## Proteome of vehicle-treated human PC3 prostate cancer cells

PC3 is a human prostate cancer cell line that grows without androgens, derived from a bone metastasis. These cells received only the vehicle for 4 hours, as the control in a study testing the effect of purified recombinant CRISP3 (cysteine-rich secretory protein 3), a secreted protein often raised in prostate tumours. Whole-cell protein extracts were analysed.

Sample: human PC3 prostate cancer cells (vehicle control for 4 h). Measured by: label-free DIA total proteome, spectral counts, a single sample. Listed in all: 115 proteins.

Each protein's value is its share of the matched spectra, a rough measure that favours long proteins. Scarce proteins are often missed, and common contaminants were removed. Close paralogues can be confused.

PLEC: 2.8%; ACTN4: 2.4%; MYH9: 2.3%; FLNA: 2%; HSP90AA1: 1.8%; FLNB: 1.5%; ACTN1: 1.5%; HSPA8: 1.4%; ACTG1: 1.1%; PKM: 1%; NME2: 0.9%; DYNC1H1: 0.9%; ANXA2: 0.9%; CALR: 0.9%; HNRNPA1: 0.79%; KRT7: 0.79%; KRT19: 0.79%; SPTBN1: 0.79%; FASN: 0.79%; VIM: 0.79%; HMGB1: 0.68%; HSPA1A: 0.68%; UBA1: 0.68%; LDHA: 0.68%; SPTAN1: 0.68%; CLTC: 0.68%; HSP90AB1: 0.68%; PGK1: 0.68%; EIF4A1: 0.68%.
LMNA: 0.68%; EZR: 0.68%; ANXA5: 0.68%; EEF1A1: 0.56%; TUBA1A: 0.56%; TPT1: 0.56%; HNRNPK: 0.56%; HSPB1: 0.56%; NPEPPS: 0.56%; GANAB: 0.56%; TPM3: 0.56%; RPL6: 0.56%; UPF1: 0.56%; EEF2: 0.56%; CANX: 0.56%; IMPDH2: 0.56%; KRT18: 0.56%; AHCY: 0.56%; AHNAK: 0.56%; PRPF8: 0.45%; HSP90B1: 0.45%; PRDX6: 0.45%; MYL6: 0.45%; HSPH1: 0.45%; ENO1: 0.45%; IPO7: 0.45%; PGAM1: 0.45%; SFN: 0.45%; PPP1CC: 0.45%.
ANXA11: 0.45%; OTUB1: 0.45%; RPL23A: 0.45%; CALM1: 0.45%; HNRNPA2B1: 0.45%; P4HB: 0.45%; EPRS1: 0.45%; LGALS1: 0.45%; EIF5A: 0.45%; HSPA5: 0.45%; KRT8: 0.45%; ALDH1A3: 0.45%; TUBB4A: 0.45%; DDX39A: 0.45%; ALDOA: 0.45%; LDHB: 0.45%; LCP1: 0.45%; H2BC5: 0.45%; MSN: 0.45%; FKBP1A: 0.34%; RBBP4: 0.34%; H4C1: 0.34%; SERBP1: 0.34%; GPI: 0.34%; SFPQ: 0.34%; LRRC59: 0.34%; HNRNPA3: 0.34%; HNRNPF: 0.34%; YWHAZ: 0.34%.
FSCN1: 0.34%; RPL9: 0.34%; RPL5: 0.34%; G6PD: 0.34%; RPL17: 0.34%; GAPDH: 0.34%; H1-4: 0.34%; VCP: 0.34%; SRSF1: 0.34%; CCT4: 0.34%; TPI1: 0.34%; ANXA1: 0.34%; TKT: 0.34%; HNRNPU: 0.34%; PPIA: 0.34%; ATP5F1B: 0.34%; TMSB4X: 0.34%; PABPC1: 0.34%; EEF1G: 0.34%; ILF3: 0.34%; SYNCRIP: 0.34%; PSME1: 0.34%; PRDX1: 0.34%; TRIM28: 0.34%; STIP1: 0.34%; CFL1: 0.34%; CALU: 0.34%; MTPN: 0.34%.

Large cytoskeletal and cytolinker proteins lead the list, among them plectin, alpha-actinins, non-muscle myosin-9 and filamins, followed by chaperones such as HSP90 and HSC70 and glycolytic enzymes such as pyruvate kinase, lactate dehydrogenase A and phosphoglycerate kinase. Simple-epithelial keratins 7, 18 and 19 appear together with vimentin, in line with an epithelial carcinoma line that has mesenchymal features. The list is short, so it covers only the most abundant proteins.